Acute dTAG-13 degradation of OCT4 in mouse embryonic stem cells

Mouse embryonic stem cells with an FKBP(F36V) degron fused to endogenous OCT4 (Pou5f1) were treated with 500 nM dTAG-13 or with DMSO. dTAG-13 is a bifunctional molecule that links the FKBP(F36V) tag to an E3 ubiquitin ligase, so the tagged protein is rapidly destroyed by the proteasome. Short treatments test how specific the degradation is, before any downstream effects on gene expression can build up.

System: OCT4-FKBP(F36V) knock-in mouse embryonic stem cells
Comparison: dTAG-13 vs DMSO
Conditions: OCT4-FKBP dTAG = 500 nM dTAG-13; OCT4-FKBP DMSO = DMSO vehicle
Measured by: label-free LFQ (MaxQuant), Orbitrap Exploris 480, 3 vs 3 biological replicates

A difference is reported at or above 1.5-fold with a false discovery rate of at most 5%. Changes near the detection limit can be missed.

Of 4498 proteins tested, none was higher and 1 lower in “OCT4-FKBP dTAG” than in “OCT4-FKBP DMSO”.

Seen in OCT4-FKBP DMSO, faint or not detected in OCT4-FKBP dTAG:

| gene | replicates detected |
| --- | --- |
| Pou5f1 | 3/3 |

OCT4 drops sharply: it was not detected after dTAG-13 treatment. OCT4 was already lower in the tagged cells than in the other lines even without the drug.